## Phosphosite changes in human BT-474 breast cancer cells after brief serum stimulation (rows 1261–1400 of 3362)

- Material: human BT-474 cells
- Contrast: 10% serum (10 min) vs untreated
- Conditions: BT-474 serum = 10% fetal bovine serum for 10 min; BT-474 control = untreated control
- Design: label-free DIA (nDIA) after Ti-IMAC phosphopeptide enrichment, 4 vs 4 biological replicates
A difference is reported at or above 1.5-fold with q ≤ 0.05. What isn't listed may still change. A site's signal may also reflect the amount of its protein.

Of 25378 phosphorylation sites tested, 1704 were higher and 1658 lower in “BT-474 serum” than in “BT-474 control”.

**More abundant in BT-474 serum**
{"symbol": "MRTFB", "residue": "S66", "accession": "Q9ULH7", "fold_change": "4.2-fold", "consistent_replicates": "4/4"}
{"symbol": "KIF14", "residue": "T81", "accession": "Q15058", "fold_change": "4.2-fold", "consistent_replicates": "4/4"}
{"symbol": "GMIP", "residue": "T660", "accession": "Q9P107", "fold_change": "4.2-fold", "consistent_replicates": "4/4"}
{"symbol": "PBRM1", "residue": "S353", "accession": "Q86U86", "fold_change": "4.2-fold", "consistent_replicates": "4/4"}
{"symbol": "FSAF1", "residue": "S73", "accession": "Q8NDD1", "fold_change": "4.2-fold", "consistent_replicates": "4/4"}
{"symbol": "AFF1", "residue": "S307", "accession": "P51825", "fold_change": "4.2-fold", "consistent_replicates": "4/4"}
{"symbol": "FUNDC2", "residue": "S151", "accession": "Q9BWH2", "fold_change": "4.2-fold", "consistent_replicates": "4/4"}
{"symbol": "AHNAK", "residue": "T553", "accession": "Q09666", "fold_change": "4.2-fold", "consistent_replicates": "4/4"}
{"symbol": "ZFR", "residue": "T550", "accession": "Q96KR1", "fold_change": "4.2-fold", "consistent_replicates": "4/4"}
{"symbol": "NRK", "residue": "S852", "accession": "Q7Z2Y5", "fold_change": "4.1-fold", "consistent_replicates": "4/4"}
{"symbol": "NCOR1", "residue": "T2399", "accession": "O75376", "fold_change": "4.1-fold", "consistent_replicates": "4/4"}
{"symbol": "MED1", "residue": "S588", "accession": "Q15648", "fold_change": "4.1-fold", "consistent_replicates": "4/4"}
{"symbol": "NUP214", "residue": "S610", "accession": "P35658", "fold_change": "4.1-fold", "consistent_replicates": "4/4"}
{"symbol": "HERC2", "residue": "T3485", "accession": "O95714", "fold_change": "4.1-fold", "consistent_replicates": "4/4"}
{"symbol": "WIPI2", "residue": "Y305", "accession": "Q9Y4P8", "fold_change": "4.1-fold", "consistent_replicates": "4/4"}
{"symbol": "EPS15L1", "residue": "S672", "accession": "Q9UBC2", "fold_change": "4.1-fold", "consistent_replicates": "4/4"}
{"symbol": "MYO9A", "residue": "S2294", "accession": "B2RTY4", "fold_change": "4.1-fold", "consistent_replicates": "4/4"}
{"symbol": "KIF15", "residue": "S1141", "accession": "Q9NS87", "fold_change": "4.1-fold", "consistent_replicates": "4/4"}
{"symbol": "NCOR1", "residue": "S140", "accession": "O75376", "fold_change": "4.1-fold", "consistent_replicates": "4/4"}
{"symbol": "TNS1", "residue": "S974", "accession": "Q9HBL0", "fold_change": "4.1-fold", "consistent_replicates": "4/4"}
{"symbol": "ARHGAP27", "residue": "S84", "accession": "Q6ZUM4", "fold_change": "4-fold", "consistent_replicates": "4/4"}
{"symbol": "PIK3C2A", "residue": "Y132", "accession": "O00443", "fold_change": "4-fold", "consistent_replicates": "4/4"}
{"symbol": "RAI1", "residue": "T1068", "accession": "Q7Z5J4", "fold_change": "4-fold", "consistent_replicates": "4/4"}
{"symbol": "CIC", "residue": "S1514", "accession": "Q96RK0", "fold_change": "4-fold", "consistent_replicates": "4/4"}
{"symbol": "BRCA1", "residue": "T509", "accession": "P38398", "fold_change": "4-fold", "consistent_replicates": "4/4"}
{"symbol": "ARID5B", "residue": "S1002", "accession": "Q14865", "fold_change": "4-fold", "consistent_replicates": "4/4"}
{"symbol": "BBS2", "residue": "S365", "accession": "Q9BXC9", "fold_change": "4-fold", "consistent_replicates": "4/4"}
{"symbol": "MAST2", "residue": "S209", "accession": "Q6P0Q8", "fold_change": "4-fold", "consistent_replicates": "4/4"}
{"symbol": "KIAA0753", "residue": "S190", "accession": "Q2KHM9", "fold_change": "4-fold", "consistent_replicates": "4/4"}
{"symbol": "ATF7IP", "residue": "T929", "accession": "Q6VMQ6", "fold_change": "4-fold", "consistent_replicates": "4/4"}
{"symbol": "ARHGEF2", "residue": "T679", "accession": "Q92974", "fold_change": "4-fold", "consistent_replicates": "4/4"}
{"symbol": "PPM1G", "residue": "S537", "accession": "O15355", "fold_change": "4-fold", "consistent_replicates": "4/4"}
{"symbol": "ESPN", "residue": "S338 and/or S342", "accession": "B1AK53", "fold_change": "4-fold", "consistent_replicates": "4/4"}
{"symbol": "SSH1", "residue": "S897", "accession": "Q8WYL5", "fold_change": "3.9-fold", "consistent_replicates": "4/4"}
{"symbol": "TRIO", "residue": "S2477", "accession": "O75962", "fold_change": "3.9-fold", "consistent_replicates": "4/4"}
{"symbol": "CC2D1A", "residue": "S253", "accession": "Q6P1N0", "fold_change": "3.9-fold", "consistent_replicates": "4/4"}
{"symbol": "PRUNE2", "residue": "S748", "accession": "Q8WUY3", "fold_change": "3.9-fold", "consistent_replicates": "4/4"}
{"symbol": "KIF1A", "residue": "S1413", "accession": "Q12756", "fold_change": "3.9-fold", "consistent_replicates": "4/4"}
{"symbol": "PPP1R13B", "residue": "S335", "accession": "Q96KQ4", "fold_change": "3.9-fold", "consistent_replicates": "4/4"}
{"symbol": "TACC1", "residue": "S276", "accession": "O75410", "fold_change": "3.9-fold", "consistent_replicates": "4/4"}
{"symbol": "RPRD2", "residue": "S1197", "accession": "Q5VT52", "fold_change": "3.9-fold", "consistent_replicates": "4/4"}
{"symbol": "NFATC1", "residue": "S233", "accession": "O95644", "fold_change": "3.9-fold", "consistent_replicates": "4/4"}
{"symbol": "TNS2", "residue": "S893", "accession": "Q63HR2", "fold_change": "3.9-fold", "consistent_replicates": "4/4"}
{"symbol": "CDC42EP2", "residue": "S101", "accession": "O14613", "fold_change": "3.8-fold", "consistent_replicates": "4/4"}
{"symbol": "TACC3", "residue": "T481", "accession": "Q9Y6A5", "fold_change": "3.8-fold", "consistent_replicates": "4/4"}
{"symbol": "ARFIP2", "residue": "S260", "accession": "P53365", "fold_change": "3.8-fold", "consistent_replicates": "4/4"}
{"symbol": "CASP8AP2", "residue": "S658", "accession": "Q9UKL3", "fold_change": "3.8-fold", "consistent_replicates": "4/4"}
{"symbol": "SLMAP", "residue": "S148", "accession": "Q14BN4", "fold_change": "3.8-fold", "consistent_replicates": "4/4"}
{"symbol": "SOCS6", "residue": "S311", "accession": "O14544", "fold_change": "3.8-fold", "consistent_replicates": "4/4"}
{"symbol": "NSD1", "residue": "S752", "accession": "Q96L73", "fold_change": "3.8-fold", "consistent_replicates": "4/4"}
{"symbol": "PRKD2", "residue": "S214", "accession": "Q9BZL6", "fold_change": "3.8-fold", "consistent_replicates": "4/4"}
{"symbol": "HIVEP3", "residue": "S545", "accession": "Q5T1R4", "fold_change": "3.8-fold", "consistent_replicates": "4/4"}
{"symbol": "MAPK8IP3", "residue": "S585", "accession": "Q9UPT6", "fold_change": "3.8-fold", "consistent_replicates": "4/4"}
{"symbol": "ACIN1", "residue": "S825", "accession": "Q9UKV3", "fold_change": "3.8-fold", "consistent_replicates": "4/4"}
{"symbol": "TTC31", "residue": "S288", "accession": "Q49AM3", "fold_change": "3.8-fold", "consistent_replicates": "4/4"}
{"symbol": "PTGES3", "residue": "S85", "accession": "Q15185", "fold_change": "3.8-fold", "consistent_replicates": "4/4"}
{"symbol": "TPR", "residue": "S2155", "accession": "P12270", "fold_change": "3.8-fold", "consistent_replicates": "4/4"}
{"symbol": "DNAJB2", "residue": "S158", "accession": "P25686", "fold_change": "3.7-fold", "consistent_replicates": "4/4"}
{"symbol": "FAM193A", "residue": "S642", "accession": "P78312", "fold_change": "3.7-fold", "consistent_replicates": "4/4"}
{"symbol": "HECTD4", "residue": "S1075", "accession": "Q9Y4D8", "fold_change": "3.7-fold", "consistent_replicates": "4/4"}
{"symbol": "TNRC18", "residue": "S2771", "accession": "O15417", "fold_change": "3.7-fold", "consistent_replicates": "4/4"}
{"symbol": "ARHGEF12", "residue": "T703", "accession": "Q9NZN5", "fold_change": "3.7-fold", "consistent_replicates": "4/4"}
{"symbol": "NR3C2", "residue": "S283", "accession": "P08235", "fold_change": "3.7-fold", "consistent_replicates": "4/4"}
{"symbol": "ACD", "residue": "S316", "accession": "Q96AP0", "fold_change": "3.7-fold", "consistent_replicates": "4/4"}
{"symbol": "GTF2F1", "residue": "T427", "accession": "P35269", "fold_change": "3.7-fold", "consistent_replicates": "4/4"}
{"symbol": "STAC2", "residue": "S192", "accession": "Q6ZMT1", "fold_change": "3.7-fold", "consistent_replicates": "4/4"}
{"symbol": "MAP2K5", "residue": "S137", "accession": "Q13163", "fold_change": "3.7-fold", "consistent_replicates": "4/4"}
{"symbol": "SLK", "residue": "T506", "accession": "Q9H2G2", "fold_change": "3.7-fold", "consistent_replicates": "4/4"}
{"symbol": "TCEAL4", "residue": "S13", "accession": "Q96EI5", "fold_change": "3.7-fold", "consistent_replicates": "4/4"}
{"symbol": "KIF4A", "residue": "T799", "accession": "O95239", "fold_change": "3.7-fold", "consistent_replicates": "4/4"}

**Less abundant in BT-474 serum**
{"symbol": "PHLDB1", "site": "S678", "accession": "Q86UU1", "fold_change": "4-fold", "consistent_replicates": "4/4"}
{"symbol": "C11orf52", "site": "T30", "accession": "Q96A22", "fold_change": "4-fold", "consistent_replicates": "4/4"}
{"symbol": "HNRNPM", "site": "S528", "accession": "P52272", "fold_change": "4-fold", "consistent_replicates": "4/4"}
{"symbol": "AFDN", "site": "S1448", "accession": "P55196", "fold_change": "4-fold", "consistent_replicates": "4/4"}
{"symbol": "HDAC5", "site": "S53", "accession": "Q9UQL6", "fold_change": "4-fold", "consistent_replicates": "4/4"}
{"symbol": "SNX19", "site": "S737", "accession": "Q92543", "fold_change": "4-fold", "consistent_replicates": "4/4"}
{"symbol": "PLIN3", "site": "S148", "accession": "O60664", "fold_change": "4-fold", "consistent_replicates": "4/4"}
{"symbol": "MKI67", "site": "T2406", "accession": "P46013", "fold_change": "4-fold", "consistent_replicates": "4/4"}
{"symbol": "STX7", "site": "S129", "accession": "O15400", "fold_change": "4-fold", "consistent_replicates": "4/4"}
{"symbol": "HYCC2", "site": "S416", "accession": "Q8IXS8", "fold_change": "4-fold", "consistent_replicates": "4/4"}
{"symbol": "SOCS7", "site": "T307", "accession": "O14512", "fold_change": "4-fold", "consistent_replicates": "4/4"}
{"symbol": "MISP", "site": "S269", "accession": "Q8IVT2", "fold_change": "4-fold", "consistent_replicates": "4/4"}
{"symbol": "AKT1S1", "site": "S202", "accession": "Q96B36", "fold_change": "4-fold", "consistent_replicates": "4/4"}
{"symbol": "MYO18A", "site": "S728", "accession": "Q92614", "fold_change": "3.9-fold", "consistent_replicates": "4/4"}
{"symbol": "TNS1", "site": "S570", "accession": "Q9HBL0", "fold_change": "3.9-fold", "consistent_replicates": "4/4"}
{"symbol": "YAP1", "site": "S164", "accession": "P46937", "fold_change": "3.9-fold", "consistent_replicates": "4/4"}
{"symbol": "PHLDB1", "site": "S1017", "accession": "Q86UU1", "fold_change": "3.9-fold", "consistent_replicates": "4/4"}
{"symbol": "HIVEP1", "site": "S637", "accession": "P15822", "fold_change": "3.9-fold", "consistent_replicates": "4/4"}
{"symbol": "MARCKSL1", "site": "S101", "accession": "P49006", "fold_change": "3.9-fold", "consistent_replicates": "4/4"}
{"symbol": "CPEB4", "site": "S330", "accession": "Q17RY0", "fold_change": "3.9-fold", "consistent_replicates": "4/4"}
{"symbol": "PIK3C2B", "site": "S225", "accession": "O00750", "fold_change": "3.9-fold", "consistent_replicates": "4/4"}
{"symbol": "PRR5", "site": "S14", "accession": "P85299", "fold_change": "3.9-fold", "consistent_replicates": "4/4"}
{"symbol": "AMOT", "site": "S229", "accession": "Q4VCS5", "fold_change": "3.9-fold", "consistent_replicates": "4/4"}
{"symbol": "HIVEP1", "site": "S2303", "accession": "P15822", "fold_change": "3.9-fold", "consistent_replicates": "4/4"}
{"symbol": "RAB35", "site": "Y37", "accession": "Q15286", "fold_change": "3.9-fold", "consistent_replicates": "4/4"}
{"symbol": "SIPA1L3", "site": "S146", "accession": "O60292", "fold_change": "3.9-fold", "consistent_replicates": "4/4"}
{"symbol": "SPTBN2", "site": "T2354", "accession": "O15020", "fold_change": "3.9-fold", "consistent_replicates": "4/4"}
{"symbol": "PRRC2C", "site": "S785", "accession": "Q9Y520", "fold_change": "3.9-fold", "consistent_replicates": "4/4"}
{"symbol": "ARPC1B", "site": "S311", "accession": "O15143", "fold_change": "3.9-fold", "consistent_replicates": "4/4"}
{"symbol": "FLYWCH1", "site": "S503", "accession": "Q4VC44", "fold_change": "3.9-fold", "consistent_replicates": "4/4"}
{"symbol": "JPH1", "site": "S220", "accession": "Q9HDC5", "fold_change": "3.9-fold", "consistent_replicates": "4/4"}
{"symbol": "ANKS1A", "site": "S870", "accession": "Q92625", "fold_change": "3.9-fold", "consistent_replicates": "4/4"}
{"symbol": "SHANK2", "site": "S1656", "accession": "Q9UPX8", "fold_change": "3.9-fold", "consistent_replicates": "4/4"}
{"symbol": "MIA3", "site": "S1884", "accession": "Q5JRA6", "fold_change": "3.9-fold", "consistent_replicates": "4/4"}
{"symbol": "KLRG2", "site": "S177", "accession": "A4D1S0", "fold_change": "3.9-fold", "consistent_replicates": "4/4"}
{"symbol": "COBLL1", "site": "S326", "accession": "Q53SF7", "fold_change": "3.8-fold", "consistent_replicates": "4/4"}
{"symbol": "AHNAK", "site": "S5414", "accession": "Q09666", "fold_change": "3.8-fold", "consistent_replicates": "4/4"}
{"symbol": "AHNAK", "site": "S5857", "accession": "Q09666", "fold_change": "3.8-fold", "consistent_replicates": "4/4"}
{"symbol": "ULK1", "site": "T456", "accession": "O75385", "fold_change": "3.8-fold", "consistent_replicates": "4/4"}
{"symbol": "SSH3", "site": "S609", "accession": "Q8TE77", "fold_change": "3.8-fold", "consistent_replicates": "4/4"}
{"symbol": "AHNAK", "site": "S5830", "accession": "Q09666", "fold_change": "3.8-fold", "consistent_replicates": "4/4"}
{"symbol": "MICAL2", "site": "S1668", "accession": "O94851", "fold_change": "3.8-fold", "consistent_replicates": "4/4"}
{"symbol": "SMARCA4", "site": "T3", "accession": "P51532", "fold_change": "3.8-fold", "consistent_replicates": "4/4"}
{"symbol": "CEP170", "site": "S122", "accession": "Q5SW79", "fold_change": "3.8-fold", "consistent_replicates": "4/4"}
{"symbol": "MRTFB", "site": "T51", "accession": "Q9ULH7", "fold_change": "3.8-fold", "consistent_replicates": "4/4"}
{"symbol": "NDRG3", "site": "S331", "accession": "Q9UGV2", "fold_change": "3.8-fold", "consistent_replicates": "4/4"}
{"symbol": "RPSA", "site": "Y139", "accession": "P08865", "fold_change": "3.8-fold", "consistent_replicates": "4/4"}
{"symbol": "RALGAPA1", "site": "S711", "accession": "Q6GYQ0", "fold_change": "3.8-fold", "consistent_replicates": "4/4"}
{"symbol": "SHANK2", "site": "S928", "accession": "Q9UPX8", "fold_change": "3.8-fold", "consistent_replicates": "4/4"}
{"symbol": "ERBB2", "site": "S779", "accession": "P04626", "fold_change": "3.8-fold", "consistent_replicates": "4/4"}
{"symbol": "PIK3C2A", "site": "S338", "accession": "O00443", "fold_change": "3.8-fold", "consistent_replicates": "4/4"}
{"symbol": "SLITRK6", "site": "Y820", "accession": "Q9H5Y7", "fold_change": "3.8-fold", "consistent_replicates": "4/4"}
{"symbol": "DAG1", "site": "T790", "accession": "Q14118", "fold_change": "3.7-fold", "consistent_replicates": "4/4"}
{"symbol": "CRYBG1", "site": "S959", "accession": "Q9Y4K1", "fold_change": "3.7-fold", "consistent_replicates": "4/4"}
{"symbol": "CRACDL", "site": "S942", "accession": "Q6NV74", "fold_change": "3.7-fold", "consistent_replicates": "4/4"}
{"symbol": "ISL2", "site": "S279", "accession": "Q96A47", "fold_change": "3.7-fold", "consistent_replicates": "4/4"}
{"symbol": "NOP56", "site": "S314", "accession": "O00567", "fold_change": "3.7-fold", "consistent_replicates": "4/4"}
{"symbol": "MTM1", "site": "S18", "accession": "Q13496", "fold_change": "3.7-fold", "consistent_replicates": "4/4"}
{"symbol": "HIVEP1", "site": "S1180", "accession": "P15822", "fold_change": "3.7-fold", "consistent_replicates": "4/4"}
{"symbol": "RHBDF2", "site": "S166", "accession": "Q6PJF5", "fold_change": "3.7-fold", "consistent_replicates": "4/4"}
{"symbol": "ZNF746", "site": "S322", "accession": "Q6NUN9", "fold_change": "3.7-fold", "consistent_replicates": "4/4"}
{"symbol": "SETX", "site": "S1303", "accession": "Q7Z333", "fold_change": "3.7-fold", "consistent_replicates": "4/4"}
{"symbol": "AFDN", "site": "T1815", "accession": "P55196", "fold_change": "3.7-fold", "consistent_replicates": "4/4"}
{"symbol": "SIPA1L1", "site": "S1412", "accession": "O43166", "fold_change": "3.7-fold", "consistent_replicates": "4/4"}
{"symbol": "WWC1", "site": "S922", "accession": "Q8IX03", "fold_change": "3.7-fold", "consistent_replicates": "4/4"}
{"symbol": "ANKHD1", "site": "S803", "accession": "Q8IWZ3", "fold_change": "3.7-fold", "consistent_replicates": "4/4"}
{"symbol": "RAPGEF2", "site": "S501", "accession": "Q9Y4G8", "fold_change": "3.7-fold", "consistent_replicates": "4/4"}
{"symbol": "SLC9A2", "site": "S720", "accession": "Q9UBY0", "fold_change": "3.7-fold", "consistent_replicates": "4/4"}
{"symbol": "PHLPP1", "site": "S118", "accession": "O60346", "fold_change": "3.7-fold", "consistent_replicates": "4/4"}
{"symbol": "CCDC61", "site": "S376", "accession": "Q9Y6R9", "fold_change": "3.6-fold", "consistent_replicates": "4/4"}